## Kif9 (Kinesin-like protein) in Rattus norvegicus [D4A8G1]

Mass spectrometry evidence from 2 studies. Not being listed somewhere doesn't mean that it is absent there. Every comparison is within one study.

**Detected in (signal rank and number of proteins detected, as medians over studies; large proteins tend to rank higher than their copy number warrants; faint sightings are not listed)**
• spermatids | no. 860 of 4200 (1 study)
• spermatocytes | no. 900 of 4300 (1 study)
• testis | no. 3400 of 5600 (1 study)